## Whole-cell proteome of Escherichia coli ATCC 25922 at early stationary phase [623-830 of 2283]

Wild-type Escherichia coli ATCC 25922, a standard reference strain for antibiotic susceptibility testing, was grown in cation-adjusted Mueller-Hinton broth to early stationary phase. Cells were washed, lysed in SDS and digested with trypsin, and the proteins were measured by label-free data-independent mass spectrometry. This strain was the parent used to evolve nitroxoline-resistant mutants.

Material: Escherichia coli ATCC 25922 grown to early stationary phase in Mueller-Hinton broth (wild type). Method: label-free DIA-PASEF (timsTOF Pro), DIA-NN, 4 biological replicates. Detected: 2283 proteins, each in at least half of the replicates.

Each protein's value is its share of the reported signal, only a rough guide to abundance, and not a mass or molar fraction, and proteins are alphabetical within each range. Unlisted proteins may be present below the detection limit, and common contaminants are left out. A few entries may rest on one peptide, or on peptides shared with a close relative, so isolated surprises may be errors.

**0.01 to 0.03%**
- acnA [P25516]
- acrE [P24180]
- add [P22333]
- amn [P0AE12]
- argI/argF [P04391]
- aroA [P0A6D3]
- aroC [P12008]
- aroK [P0A6D7]
- bglB [P11988]
- bioD2 [P0A6E9]
- bolA [P0ABE2]
- carA [P0A6F1]
- cheW [P0A964]
- citE [P0A9I1]
- cpdB [P08331]
- cpxR [P0AE88]
- cspD [P0A968]
- cysJ [P38038]
- cysN [P23845]
- cysQ [P22255]
- dacC [P08506]
- dadX [P29012]
- dapB [P04036]
- darP [P0A8X0]
- dcyD [P76316]
- deoB [P0A6K6]
- deoC [P0A6L0]
- dmsC/ynfH [P18777]
- dsbC [P0AEG6]
- dtd [P0A6M4]
- emrA [P27303]
- engB [P0A6P7]
- exbD [P0ABV2]
- fadR [P0A8V6]
- fbaB [P0A991]
- fdhE [P13024]
- fetB [P77307]
- ffh [P0AGD7]
- fhuA [P06971]
- flu [P39180]
- focA [P0AC23]
- frdD [P0A8Q3]
- frmA [P25437]
- frsA [P04335]
- fruB [P69811]
- fucK [P11553]
- fumC [P05042]
- galS [P25748]
- garL [P23522]
- gdhA [P00370]
- glcE [P52073]
- glgP [P0AC86]
- glnP [P0AEQ6]
- gloA [P0AC81]
- glpQ [P09394]
- glpR [P0ACL0]
- glpX [P0A9C9]
- glyS [P00961]
- gnsA [P0AC92]
- gor [P06715]
- gph [P32662]
- guaC [P60560]
- gutQ [P17115]
- hemB [P0ACB2]
- hemC [P06983]
- hflK [P0ABC7]
- hipA [P23874]
- hscA [P0A6Z1]
- hsdR [P08956]
- hslO [P0A6Y5]
- hspQ [P0AB20]
- htpX [P23894]
- hybD [P37182]
- hybO [P69741]
- hycB [P0AAK1]
- hypB [P0AAN3]
- hypE [P24193]
- ibaG [P0A9W6]
- ibpA [P0C054]
- ispG [P62620]
- kbp [P0ADE6]
- kdpC [P03961]
- kdsB [P04951]
- lacY [P02920]
- lepB [P00803]
- lplA [P32099]
- lpoA [P45464]
- lptB [P0A9V1]
- lptD [P31554]
- malF [P02916]
- malQ [P15977]
- mdaB [P0AEY5]
- mdfA [P0AEY8]
- metH [P13009]
- mfd [P30958]
- minC [P18196]
- mlaA [P76506]
- mlaD [P64604]
- mnmG [P0A6U3]
- moaE [P30749]
- modA [P37329]
- moeA [P12281]
- mprA [P0ACR9]
- mraY [P0A6W3]
- mrcB [P02919]
- msbA [P60752]
- mscS [P0C0S1]
- mukF [P60293]
- murG [P17443]
- murQ [P76535]
- nadC [P30011]
- nagD [P0AF24]
- nemA [P77258]
- nlpI [P0AFB1]
- nrdR [P0A8D0]
- obgE [P42641]
- oppF [P77737]
- orn [P0A784]
- oxyR [P0ACQ4]
- pdeF [P77172]
- pdxH [P0AFI7]
- pepA [P68767]
- pfkB [P06999]
- pgl [P52697]
- pitA [P0AFJ7]
- plsB [P0A7A7]
- ppiA [P0AFL3]
- proB [P0A7B5]
- proXp-y [P64483]
- psd [P0A8K1]
- pth [P0A7D1]
- purR [P0ACP7]
- purU [P37051]
- pyrE [P0A7E3]
- queA [P0A7F9]
- rapA [P60240]
- rarA [P0AAZ4]
- rcsB [P0DMC7]
- rdgB [P52061]
- relA [P0AG20]
- rihA [P41409]
- rihC [P22564]
- rimM [P0A7X6]
- rlmI [P75876]
- rlpA [P10100]
- rpe [P0AG07]
- rsmC [P39406]
- rsmD [P0ADX9]
- rsmH [P60390]
- rssA [P0AFR0]
- sad [P76149]
- sdaA [P16095]
- sdaC [P0AAD6]
- secB [P0AG86]
- smf [P30852]
- speE [P09158]
- sthA [P27306]
- tas [P0A9T4]
- tdcG [P42630]
- tehB [P25397]
- thiE [P30137]
- thiG [P30139]
- thiI [P77718]
- tmcA [P76562]
- topA [P06612]
- trmJ [P0AE01]
- trpA [P0A877]
- trpB [P0A879]
- trpGD [P00904]
- truD [Q57261]
- tsaB [P76256]
- ubiE [P0A887]
- udk [P0A8F4]
- ushA [P07024]
- uvrB [P0A8F8]
- uvrY [P0AED5]
- uxaB [P0A6L7]
- uxuA [P24215]
- wzzB [P76372]
- yaaA [P0A8I3]
- yajD [P0AAQ2]
- ybaB [P0A8B5]
- ybaK [P0AAR3]
- ybcH [P37325]
- ybeY [P0A898]
- ybjP [P75818]
- ycdY [P75915]
- yceD [P0AB28]
- yciK [P31808]
- ycjX [P76046]
- yeaY [P0AA91]
- yecA [P0AD05]
- yeeN [P0A8A2]
- yfcE [P67095]
- yfgM [P76576]
- ygaP [P55734]
- yggS [P67080]
- ygiC [P0ADT5]
- ygiF [P30871]
- ygiM [P0ADT8]
- yhgF [P46837]
- yihX [P0A8Y3]
- yjdM [P0AFJ1]
- yniA [P77739]
- yqjD [P64581]
- yqjH [Q46871]
- zapB [P0AF36]
- zur [P0AC51]